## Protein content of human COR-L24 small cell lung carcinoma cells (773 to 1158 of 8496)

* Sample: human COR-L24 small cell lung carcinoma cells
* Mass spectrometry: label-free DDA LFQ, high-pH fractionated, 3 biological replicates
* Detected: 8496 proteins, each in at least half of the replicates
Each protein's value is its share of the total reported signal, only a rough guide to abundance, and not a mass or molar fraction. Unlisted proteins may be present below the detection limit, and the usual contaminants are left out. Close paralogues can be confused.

* AGPS (Alkyldihydroxyacetonephosphate synthase, peroxisomal)  240 ppm
* MSN (Moesin)  240 ppm
* TXLNA (Alpha-taxilin)  240 ppm
* PAFAH1B3 (Platelet-activating factor acetylhydrolase IB subunit alpha1)  240 ppm
* EIF3E (Eukaryotic translation initiation factor 3 subunit E)  240 ppm
* TRAP1 (Heat shock protein 75 kDa, mitochondrial)  240 ppm
* FDFT1 (Squalene synthase)  240 ppm
* GLG1 (Golgi apparatus protein 1)  240 ppm
* STMN2 (Stathmin-2)  240 ppm
* TM9SF4 (Transmembrane 9 superfamily member 4)  240 ppm
* DST (Dystonin)  240 ppm
* RPL7 (Large ribosomal subunit protein uL30)  240 ppm
* CNOT1 (CCR4-NOT transcription complex subunit 1)  240 ppm
* POU4F3 (POU domain, class 4, transcription factor 3)  240 ppm
* GRHPR (Glyoxylate reductase/hydroxypyruvate reductase)  240 ppm
* TRA2B (Transformer-2 protein homolog beta)  240 ppm
* AK2 (Adenylate kinase 2, mitochondrial)  240 ppm
* TCERG1 (Transcription elongation regulator 1)  240 ppm
* CENPV (Centromere protein V)  240 ppm
* PPME1 (Protein phosphatase methylesterase 1)  240 ppm
* SEC24C (Protein transport protein Sec24C)  240 ppm
* UROD (Uroporphyrinogen decarboxylase)  240 ppm
* EIF3M (Eukaryotic translation initiation factor 3 subunit M)  240 ppm
* IDH1 (Isocitrate dehydrogenase [NADP] cytoplasmic)  240 ppm
* DDAH1 (N(G),N(G)-dimethylarginine dimethylaminohydrolase 1)  230 ppm
* RPS15A (Small ribosomal subunit protein uS8)  230 ppm
* CDH2 (Cadherin-2)  230 ppm
* MTCH2 (Mitochondrial carrier homolog 2)  230 ppm
* SLC25A13 (Electrogenic aspartate/glutamate antiporter SLC25A13, mitochondrial)  230 ppm
* ARL1 (ADP-ribosylation factor-like protein 1)  230 ppm
* LSS (Lanosterol synthase)  230 ppm
* CLIC4 (Chloride intracellular channel protein 4)  230 ppm
* EIF5 (Eukaryotic translation initiation factor 5)  230 ppm
* RSL1D1 (Ribosomal L1 domain-containing protein 1)  230 ppm
* DNMT1 (DNA (cytosine-5)-methyltransferase 1)  230 ppm
* MELK (Maternal embryonic leucine zipper kinase)  230 ppm
* SDCBP (Syntenin-1)  230 ppm
* CD81 (CD81 antigen)  230 ppm
* CDC42 (Cell division control protein 42 homolog)  230 ppm
* IDH3G (Isocitrate dehydrogenase [NAD] subunit gamma, mitochondrial)  230 ppm
* IPO9 (Importin-9)  230 ppm
* LRRC47 (Leucine-rich repeat-containing protein 47)  230 ppm
* TOP2B (DNA topoisomerase 2-beta)  230 ppm
* RPL27A (Large ribosomal subunit protein uL15)  230 ppm
* CTNND1 (Catenin delta-1)  230 ppm
* SMARCA4 (SWI/SNF-related matrix-associated actin-dependent regulator of chromatin subfamily A member 4)  230 ppm
* PRPF40A (Pre-mRNA-processing factor 40 homolog A)  230 ppm
* RPL13A (Large ribosomal subunit protein uL13)  230 ppm
* ABCB6 (ATP-binding cassette sub-family B member 6)  230 ppm
* CRKL (Crk-like protein)  230 ppm
* BAG5 (BAG family molecular chaperone regulator 5)  230 ppm
* HMGB3 (High mobility group protein B3)  230 ppm
* SPINT2 (Kunitz-type protease inhibitor 2)  230 ppm
* SART3 (Spliceosome associated factor 3, U4/U6 recycling protein)  230 ppm
* KIF21A (Kinesin-like protein KIF21A)  230 ppm
* RPS26/RPS26P11 (Small ribosomal subunit protein eS26)  230 ppm
* INF2 (Inverted formin-2)  230 ppm
* IGF2BP3 (Insulin-like growth factor 2 mRNA-binding protein 3)  230 ppm
* STAU1 (Double-stranded RNA-binding protein Staufen homolog 1)  220 ppm
* EIF1 (Eukaryotic translation initiation factor 1)  220 ppm
* XPNPEP1 (Xaa-Pro aminopeptidase 1)  220 ppm
* RDX (Radixin)  220 ppm
* RBBP7 (Histone-binding protein RBBP7)  220 ppm
* LNPEP (Leucyl-cystinyl aminopeptidase)  220 ppm
* RPL18A (Large ribosomal subunit protein eL20)  220 ppm
* GOT2 (Aspartate aminotransferase, mitochondrial)  220 ppm
* CAPZA1 (F-actin-capping protein subunit alpha-1)  220 ppm
* PPP1R7 (Protein phosphatase 1 regulatory subunit 7)  220 ppm
* ALDH1L2 (Mitochondrial 10-formyltetrahydrofolate dehydrogenase)  220 ppm
* RAC1 (Ras-related C3 botulinum toxin substrate 1)  220 ppm
* PRDX4 (Peroxiredoxin-4)  220 ppm
* L1CAM (Neural cell adhesion molecule L1)  220 ppm
* PSMB4 (Proteasome subunit beta type-4)  220 ppm
* LSM8 (U6 snRNA-associated Sm-like protein LSm8)  220 ppm
* MYBBP1A (Myb-binding protein 1A)  220 ppm
* SEPTIN5 (Septin-5)  220 ppm
* AHCTF1 (Protein ELYS)  220 ppm
* LAMTOR1 (Ragulator complex protein LAMTOR1)  220 ppm
* RBM4 (RNA-binding protein 4)  220 ppm
* SUN2 (SUN domain-containing protein 2)  220 ppm
* MTREX (Exosome RNA helicase MTR4)  220 ppm
* PYCR1 (Pyrroline-5-carboxylate reductase 1, mitochondrial)  220 ppm
* MYG1 (MYG1 exonuclease)  220 ppm
* SEC22B (Vesicle-trafficking protein SEC22b)  220 ppm
* RO60 (RNA-binding protein RO60)  220 ppm
* DYNLRB1/DYNLRB2 (Dynein light chain roadblock-type 1)  220 ppm
* SAMHD1 (Deoxynucleoside triphosphate triphosphohydrolase SAMHD1)  220 ppm
* PPP5C (Serine/threonine-protein phosphatase 5)  220 ppm
* DDX18 (ATP-dependent RNA helicase DDX18)  220 ppm
* ARCN1 (Coatomer subunit delta)  220 ppm
* CHERP (Calcium homeostasis endoplasmic reticulum protein)  220 ppm
* RPS6KA1 (Ribosomal protein S6 kinase alpha-1)  220 ppm
* NUP98 (Nuclear pore complex protein Nup98-Nup96)  220 ppm
* XRN2 (5'-3' exoribonuclease 2)  220 ppm
* UBAP2L (Ubiquitin-associated protein 2-like)  220 ppm
* AGK (Acylglycerol kinase, mitochondrial)  220 ppm
* PTPN11 (Tyrosine-protein phosphatase non-receptor type 11)  220 ppm
* NBR1 (Next to BRCA1 gene 1 protein)  220 ppm
* UBE2M (NEDD8-conjugating enzyme Ubc12)  220 ppm
* ATP5PD (ATP synthase peripheral stalk subunit d, mitochondrial)  210 ppm
* G3BP1 (Ras GTPase-activating protein-binding protein 1)  210 ppm
* SEPTIN11 (Septin-11)  210 ppm
* SRSF7 (Serine/arginine-rich splicing factor 7)  210 ppm
* HIP1R (Huntingtin-interacting protein 1-related protein)  210 ppm
* ABCF1 (ATP-binding cassette sub-family F member 1)  210 ppm
* CNDP2 (Cytosolic non-specific dipeptidase)  210 ppm
* SLC2A1 (Solute carrier family 2, facilitated glucose transporter member 1)  210 ppm
* SYMPK (Symplekin)  210 ppm
* DNAJC13 (DnaJ homolog subfamily C member 13)  210 ppm
* SLC1A4 (Neutral amino acid transporter A)  210 ppm
* ACSL3 (Fatty acid CoA ligase Acsl3)  210 ppm
* NUDT21 (Cleavage and polyadenylation specificity factor subunit 5)  210 ppm
* ANXA7 (Annexin A7)  210 ppm
* MAP2K2 (Dual specificity mitogen-activated protein kinase kinase 2)  210 ppm
* RPL29 (Large ribosomal subunit protein eL29)  210 ppm
* GSDME (Gasdermin-E)  210 ppm
* GSK3B (Glycogen synthase kinase-3 beta)  210 ppm
* TRIM4 (E3 ubiquitin-protein ligase TRIM4)  210 ppm
* UQCRFS1/UQCRFS1P1 (Cytochrome b-c1 complex subunit Rieske, mitochondrial)  210 ppm
* RPL24 (Large ribosomal subunit protein eL24)  210 ppm
* ACAT1 (Acetyl-CoA acetyltransferase, mitochondrial)  210 ppm
* USP7 (Ubiquitin carboxyl-terminal hydrolase 7)  210 ppm
* GFM1 (Elongation factor G, mitochondrial)  210 ppm
* TXNRD1 (Thioredoxin reductase 1, cytoplasmic)  210 ppm
* BTF3L4 (Transcription factor BTF3 homolog 4)  210 ppm
* NUP93 (Nuclear pore complex protein Nup93)  210 ppm
* ZFR (Zinc finger RNA-binding protein)  210 ppm
* PRKACA (cAMP-dependent protein kinase catalytic subunit alpha)  210 ppm
* DAZAP1 (DAZ-associated protein 1)  210 ppm
* HLA-B (HLA class I histocompatibility antigen, B alpha chain)  210 ppm
* PFDN6 (Prefoldin subunit 6)  210 ppm
* PSMD6 (26S proteasome non-ATPase regulatory subunit 6)  210 ppm
* ECHS1 (Enoyl-CoA hydratase, mitochondrial)  210 ppm
* AFG3L2 (Mitochondrial inner membrane m-AAA protease component AFG3L2)  210 ppm
* DBN1 (Drebrin)  210 ppm
* EDC4 (Enhancer of mRNA-decapping protein 4)  210 ppm
* NCKAP1 (Nck-associated protein 1)  210 ppm
* UFM1 (Ubiquitin-fold modifier 1)  210 ppm
* ELP1 (Elongator complex protein 1)  210 ppm
* ME2 (NAD-dependent malic enzyme, mitochondrial)  200 ppm
* ARHGAP1 (Rho GTPase-activating protein 1)  200 ppm
* SUGP2 (SURP and G-patch domain-containing protein 2)  200 ppm
* GOLGA4 (Golgin subfamily A member 4)  200 ppm
* FKBP8 (Peptidyl-prolyl cis-trans isomerase FKBP8)  200 ppm
* SRSF11 (Serine/arginine-rich splicing factor 11)  200 ppm
* SEPTIN2 (Septin-2)  200 ppm
* PKP2 (Plakophilin-2)  200 ppm
* LRRC40 (Leucine-rich repeat-containing protein 40)  200 ppm
* TMED9 (Transmembrane emp24 domain-containing protein 9)  200 ppm
* CHMP4B (Charged multivesicular body protein 4b)  200 ppm
* RPS12 (Small ribosomal subunit protein eS12)  200 ppm
* FANCI (Fanconi anemia group I protein)  200 ppm
* VPS4B (Vacuolar protein sorting-associated protein 4B)  200 ppm
* TPP2 (Tripeptidyl-peptidase 2)  200 ppm
* NANS (N-acetylneuraminate-9-phosphate synthase)  200 ppm
* THOC2 (THO complex subunit 2)  200 ppm
* CYFIP1 (Cytoplasmic FMR1-interacting protein 1)  200 ppm
* CACNA2D2 (Voltage-dependent calcium channel subunit alpha-2/delta-2)  200 ppm
* HMGN2 (Non-histone chromosomal protein HMG-17)  200 ppm
* BTF3 (Transcription factor BTF3)  200 ppm
* ABCE1 (ATP-binding cassette sub-family E member 1)  200 ppm
* SH3GLB2 (Endophilin-B2)  200 ppm
* RBM25 (RNA-binding protein 25)  200 ppm
* TP53BP1 (TP53-binding protein 1)  200 ppm
* DLST (Dihydrolipoyllysine-residue succinyltransferase component of 2-oxoglutarate dehydrogenase complex, mitochondrial)  200 ppm
* DLAT (Dihydrolipoyllysine-residue acetyltransferase component of pyruvate dehydrogenase complex, mitochondrial)  200 ppm
* USO1 (General vesicular transport factor p115)  200 ppm
* PRP4K (Serine/threonine-protein kinase PRP4 homolog)  200 ppm
* OAT (Ornithine aminotransferase, mitochondrial)  200 ppm
* PITPNB (Phosphatidylinositol transfer protein beta isoform)  200 ppm
* RPP25L (Ribonuclease P protein subunit p25-like protein)  200 ppm
* AP2A2 (AP-2 complex subunit alpha-2)  200 ppm
* HAT1 (Histone acetyltransferase type B catalytic subunit)  200 ppm
* SAR1A (Small COPII coat GTPase SAR1A)  200 ppm
* TBCB (Tubulin-folding cofactor B)  200 ppm
* EIF2A (Eukaryotic translation initiation factor 2A)  200 ppm
* SPARC (SPARC)  200 ppm
* NAE1 (NEDD8-activating enzyme E1 regulatory subunit)  200 ppm
* APP (Amyloid-beta precursor protein)  200 ppm
* FAM98B (Protein FAM98B)  200 ppm
* SNRNP70 (U1 small nuclear ribonucleoprotein 70 kDa)  200 ppm
* AKAP12 (A-kinase anchor protein 12)  200 ppm
* SRP9 (Signal recognition particle 9 kDa protein)  200 ppm
* CD47 (Leukocyte surface antigen CD47)  200 ppm
* GSTP1 (Glutathione S-transferase P)  200 ppm
* GATD3 (Glutamine amidotransferase-like class 1 domain-containing protein 3, mitochondrial)  200 ppm
* PSMB1 (Proteasome subunit beta type-1)  200 ppm
* KIF11 (Kinesin-like protein KIF11)  200 ppm
* PDHB (Pyruvate dehydrogenase E1 component subunit beta, mitochondrial)  190 ppm
* PFAS (Phosphoribosylformylglycinamidine synthase)  190 ppm
* CYRIB (CYFIP-related Rac1 interactor B)  190 ppm
* SDHA (Succinate dehydrogenase [ubiquinone] flavoprotein subunit, mitochondrial)  190 ppm
* SCRN1 (Secernin-1)  190 ppm
* HACD3 (Very-long-chain (3R)-3-hydroxyacyl-CoA dehydratase 3)  190 ppm
* PAFAH1B1 (Platelet-activating factor acetylhydrolase IB subunit beta)  190 ppm
* SUPT5H (Transcription elongation factor SPT5)  190 ppm
* U2AF1 (Splicing factor U2AF 35 kDa subunit)  190 ppm
* ACAP2 (Arf-GAP with coiled-coil, ANK repeat and PH domain-containing protein 2)  190 ppm
* PFDN5 (Prefoldin subunit 5)  190 ppm
* FLOT1 (Flotillin-1)  190 ppm
* VBP1 (Prefoldin subunit 3)  190 ppm
* OSBPL3 (Oxysterol-binding protein-related protein 3)  190 ppm
* MTA2 (Metastasis-associated protein MTA2)  190 ppm
* NUP153 (Nuclear pore complex protein Nup153)  190 ppm
* DLD (Dihydrolipoyl dehydrogenase, mitochondrial)  190 ppm
* FMR1 (Fragile X messenger ribonucleoprotein 1)  190 ppm
* KPNA2 (Importin subunit alpha-1)  190 ppm
* POLA1 (DNA polymerase alpha catalytic subunit)  190 ppm
* HINT2 (Adenosine 5'-monophosphoramidase HINT2)  190 ppm
* PSMD12 (26S proteasome non-ATPase regulatory subunit 12)  190 ppm
* COPZ1 (Coatomer subunit zeta-1)  190 ppm
* KDM1A (Lysine-specific histone demethylase 1A)  190 ppm
* MYL6 (Myosin light polypeptide 6)  190 ppm
* APEH (Acylamino-acid-releasing enzyme)  190 ppm
* PSME2 (Proteasome activator complex subunit 2)  190 ppm
* CMAS (N-acylneuraminate cytidylyltransferase)  190 ppm
* HSPBP1 (Hsp70-binding protein 1)  190 ppm
* LARP1 (La-related protein 1)  190 ppm
* DYNC1LI1 (Cytoplasmic dynein 1 light intermediate chain 1)  190 ppm
* SNW1 (SNW domain-containing protein 1)  190 ppm
* ARFGEF1 (Brefeldin A-inhibited guanine nucleotide-exchange protein 1)  190 ppm
* MIA3 (Transport and Golgi organization protein 1 homolog)  190 ppm
* RALA (Ras-related protein Ral-A)  190 ppm
* SUGT1 (Protein SGT1 homolog)  190 ppm
* EFR3B (Protein EFR3 homolog B)  190 ppm
* CNPY2 (Protein canopy homolog 2)  190 ppm
* PNN (Pinin)  190 ppm
* BUB3 (Mitotic checkpoint protein BUB3)  190 ppm
* EIF4B (Eukaryotic translation initiation factor 4B)  190 ppm
* PRPF6 (Pre-mRNA-processing factor 6)  190 ppm
* TXN (Thioredoxin)  190 ppm
* VPS45 (Vacuolar protein sorting-associated protein 45)  190 ppm
* H1-4 (Histone H1.4)  190 ppm
* HCFC1 (Host cell factor 1)  180 ppm
* CEP97 (Centrosomal protein of 97 kDa)  180 ppm
* TMED4 (Transmembrane emp24 domain-containing protein 4)  180 ppm
* ACACA (Acetyl-CoA carboxylase 1)  180 ppm
* SUN1 (SUN domain-containing protein 1)  180 ppm
* POLD1 (DNA polymerase delta catalytic subunit)  180 ppm
* PACSIN2 (Protein kinase C and casein kinase substrate in neurons protein 2)  180 ppm
* TSNAX (Translin-associated protein X)  180 ppm
* ALDH2 (Aldehyde dehydrogenase, mitochondrial)  180 ppm
* SIN3A (Paired amphipathic helix protein Sin3a)  180 ppm
* GIT1 (ARF GTPase-activating protein GIT1)  180 ppm
* SPAG9 (C-Jun-amino-terminal kinase-interacting protein 4)  180 ppm
* RAD21 (Double-strand-break repair protein rad21 homolog)  180 ppm
* ATAD2 (ATPase family AAA domain-containing protein 2)  180 ppm
* PRKRA (Interferon-inducible double-stranded RNA-dependent protein kinase activator A)  180 ppm
* DNAJA1 (DnaJ homolog subfamily A member 1)  180 ppm
* WDR77 (Methylosome protein WDR77)  180 ppm
* GALK1 (Galactokinase)  180 ppm
* NUP214 (Nuclear pore complex protein Nup214)  180 ppm
* TM9SF2 (Transmembrane 9 superfamily member 2)  180 ppm
* CAST (Calpastatin)  180 ppm
* PLS1 (Plastin-1)  180 ppm
* ITM2C (Integral membrane protein 2C)  180 ppm
* CARMIL2 (Capping protein, Arp2/3 and myosin-I linker protein 2)  180 ppm
* NSDHL (Sterol-4-alpha-carboxylate 3-dehydrogenase, decarboxylating)  180 ppm
* PDHA1 (Pyruvate dehydrogenase E1 component subunit alpha, somatic form, mitochondrial)  180 ppm
* PLS3 (Plastin-3)  180 ppm
* CSDE1 (Cold shock domain-containing protein E1)  180 ppm
* SNRPE (Small nuclear ribonucleoprotein E)  180 ppm
* ARG2 (Arginase-2, mitochondrial)  180 ppm
* IGSF3 (Immunoglobulin superfamily member 3)  180 ppm
* SNX3 (Sorting nexin-3)  180 ppm
* SLC38A2 (Sodium-coupled neutral amino acid symporter 2)  180 ppm
* SARNP (SAP domain-containing ribonucleoprotein)  180 ppm
* SNCG (Gamma-synuclein)  180 ppm
* GNAI2 (Guanine nucleotide-binding protein G(i) subunit alpha-2)  180 ppm
* CTPS2 (CTP synthase 2)  180 ppm
* LUC7L2 (Putative RNA-binding protein Luc7-like 2)  180 ppm
* PNP (Purine nucleoside phosphorylase)  180 ppm
* SEMA6B (Semaphorin-6B)  180 ppm
* MYO5A (Unconventional myosin-Va)  180 ppm
* CLDN3 (Claudin-3)  180 ppm
* TNPO1 (Transportin-1)  180 ppm
* APMAP (Adipocyte plasma membrane-associated protein)  180 ppm
* HDHD5 (Haloacid dehalogenase-like hydrolase domain-containing 5)  180 ppm
* RAB3GAP2 (Rab3 GTPase-activating protein non-catalytic subunit)  170 ppm
* LRBA (Lipopolysaccharide-responsive and beige-like anchor protein)  170 ppm
* CRK (Adapter molecule crk)  170 ppm
* PDCD11 (Protein RRP5 homolog)  170 ppm
* ESRP1 (Epithelial splicing regulatory protein 1)  170 ppm
* ARL8A (ADP-ribosylation factor-like protein 8A)  170 ppm
* JPT1 (Jupiter microtubule associated homolog 1)  170 ppm
* CAPRIN1 (Caprin-1)  170 ppm
* TNPO2 (Transportin-2)  170 ppm
* YKT6 (Synaptobrevin homolog YKT6)  170 ppm
* LIG3 (DNA ligase 3)  170 ppm
* SART1 (U4/U6.U5 tri-snRNP-associated protein 1)  170 ppm
* BAZ1A (Bromodomain adjacent to zinc finger domain protein 1A)  170 ppm
* VAT1 (Synaptic vesicle membrane protein VAT-1 homolog)  170 ppm
* NDUFS3 (NADH dehydrogenase [ubiquinone] iron-sulfur protein 3, mitochondrial)  170 ppm
* RCN2 (Reticulocalbin-2)  170 ppm
* LMBRD1 (Lysosomal cobalamin transport escort protein LMBD1)  170 ppm
* CD2AP (CD2-associated protein)  170 ppm
* HDAC1 (Histone deacetylase 1)  170 ppm
* BHLHA15 (Class A basic helix-loop-helix protein 15)  170 ppm
* STAT1 (Signal transducer and activator of transcription 1-alpha/beta)  170 ppm
* HMGA1 (High mobility group protein HMG-I/HMG-Y)  170 ppm
* CNP (2',3'-cyclic-nucleotide 3'-phosphodiesterase)  170 ppm
* RNF20 (E3 ubiquitin-protein ligase BRE1A)  170 ppm
* SSBP1 (Single-stranded DNA-binding protein, mitochondrial)  170 ppm
* ALDH3A2 (Aldehyde dehydrogenase family 3 member A2)  170 ppm
* IMPA1 (Inositol monophosphatase 1)  170 ppm
* NRP2 (Neuropilin-2)  170 ppm
* PPP1CC (Serine/threonine-protein phosphatase PP1-gamma catalytic subunit)  170 ppm
* STRN (Striatin)  170 ppm
* CPOX (Oxygen-dependent coproporphyrinogen-III oxidase, mitochondrial)  170 ppm
* TUBB6 (Tubulin beta-6 chain)  170 ppm
* GNA11 (Guanine nucleotide-binding protein subunit alpha-11)  170 ppm
* LGALS3BP (Galectin-3-binding protein)  170 ppm
* MVK (Mevalonate kinase)  170 ppm
* MDN1 (Midasin)  170 ppm
* SRGAP1 (SLIT-ROBO Rho GTPase-activating protein 1)  170 ppm
* DHX36 (ATP-dependent DNA/RNA helicase DHX36)  170 ppm
* RNPEP (Aminopeptidase B)  170 ppm
* AIFM1 (Apoptosis-inducing factor 1, mitochondrial)  170 ppm
* PDS5A (Sister chromatid cohesion protein PDS5 homolog A)  170 ppm
* NHERF1 (Na(+)/H(+) exchange regulatory cofactor NHE-RF1)  170 ppm
* ABHD10 (Palmitoyl-protein thioesterase ABHD10, mitochondrial)  170 ppm
* TBCD (Tubulin-specific chaperone D)  170 ppm
* FKBP2 (Peptidyl-prolyl cis-trans isomerase FKBP2)  170 ppm
* ACAA2 (3-ketoacyl-CoA thiolase, mitochondrial)  170 ppm
* DERA (Deoxyribose-phosphate aldolase)  170 ppm
* BIRC6 (Dual E2 ubiquitin-conjugating enzyme/E3 ubiquitin-protein ligase BIRC6)  170 ppm
* OGT (UDP-N-acetylglucosamine--peptide N-acetylglucosaminyltransferase 110 kDa subunit)  170 ppm
* RTN1 (Reticulon-1)  170 ppm
* PPL (Periplakin)  170 ppm, detected in 2 of 3
* RPL34 (Large ribosomal subunit protein eL34)  170 ppm
* ADH5 (Alcohol dehydrogenase class-3)  170 ppm
* SLK (STE20-like serine/threonine-protein kinase)  170 ppm
* FADS2 (Acyl-CoA 6-desaturase)  170 ppm
* YRDC (Threonylcarbamoyl-AMP synthase)  170 ppm
* CTTN (Src substrate cortactin)  170 ppm
* PITPNA (Phosphatidylinositol transfer protein alpha isoform)  170 ppm
* MLEC (Malectin)  170 ppm
* AP3B2 (AP-3 complex subunit beta-2)  160 ppm
* SRP54 (Signal recognition particle subunit SRP54)  160 ppm
* UBASH3B (Ubiquitin-associated and SH3 domain-containing protein B)  160 ppm
* SLC25A3 (Solute carrier family 25 member 3)  160 ppm
* EIF6 (Eukaryotic translation initiation factor 6)  160 ppm
* RFC5 (Replication factor C subunit 5)  160 ppm
* SMU1 (WD40 repeat-containing protein SMU1)  160 ppm
* DHCR24 (Delta(24)-sterol reductase)  160 ppm
* DDX27 (Probable ATP-dependent RNA helicase DDX27)  160 ppm
* MTCL2 (Microtubule cross-linking factor 2)  160 ppm
* PDAP1 (28 kDa heat- and acid-stable phosphoprotein)  160 ppm
* HSPA4L (Heat shock 70 kDa protein 4L)  160 ppm
* KLC1 (Kinesin light chain 1)  160 ppm
* CIRBP (Cold-inducible RNA-binding protein)  160 ppm
* UBA6 (Ubiquitin-like modifier-activating enzyme 6)  160 ppm
* HOOK1 (Protein Hook homolog 1)  160 ppm
* MPST (3-mercaptopyruvate sulfurtransferase)  160 ppm
* BSG (Basigin)  160 ppm
* PGLS (6-phosphogluconolactonase)  160 ppm
* NMT1 (Glycylpeptide N-tetradecanoyltransferase 1)  160 ppm
* RNF40 (E3 ubiquitin-protein ligase BRE1B)  160 ppm
* HK2 (Hexokinase-2)  160 ppm
* CCP110 (Centriolar coiled-coil protein of 110 kDa)  160 ppm
* ILKAP (Integrin-linked kinase-associated serine/threonine phosphatase 2C)  160 ppm
* PRRC2C (Protein PRRC2C)  160 ppm
* RFC2 (Replication factor C subunit 2)  160 ppm
* ABHD11 (sn-1-specific diacylglycerol lipase ABHD11)  160 ppm
* NDFIP1 (NEDD4 family-interacting protein 1)  160 ppm
* NDUFV1 (NADH dehydrogenase [ubiquinone] flavoprotein 1, mitochondrial)  160 ppm
* NENF (Neudesin)  160 ppm
* MMS19 (MMS19 nucleotide excision repair protein homolog)  160 ppm
* NSUN2 (RNA cytosine C(5)-methyltransferase NSUN2)  160 ppm
* CYCS (Cytochrome c)  160 ppm
* HPCAL1 (Hippocalcin-like protein 1)  160 ppm
* LSM14B (Protein LSM14 homolog B)  160 ppm
* CPSF1 (Cleavage and polyadenylation specificity factor subunit 1)  160 ppm
* CCAR1 (Cell division cycle and apoptosis regulator protein 1)  160 ppm
* PPP1CB (Serine/threonine-protein phosphatase PP1-beta catalytic subunit)  160 ppm
* CLIC1 (Chloride intracellular channel protein 1)  160 ppm
* ADAR (Double-stranded RNA-specific adenosine deaminase)  160 ppm
* PPP2CB (Serine/threonine-protein phosphatase 2A catalytic subunit beta isoform)  160 ppm
* GTPBP4 (GTP-binding protein 4)  160 ppm
* SNX5 (Sorting nexin-5)  160 ppm
* ASRGL1 (Isoaspartyl peptidase/L-asparaginase)  160 ppm
* AKR7A2 (Aflatoxin B1 aldehyde reductase member 2)  160 ppm
* MAGOHB (Protein mago nashi homolog 2)  160 ppm
* ENOPH1 (Enolase-phosphatase E1)  160 ppm
* ZW10 (Centromere/kinetochore protein zw10 homolog)  160 ppm
* ALG2 (Alpha-1,3/1,6-mannosyltransferase ALG2)  160 ppm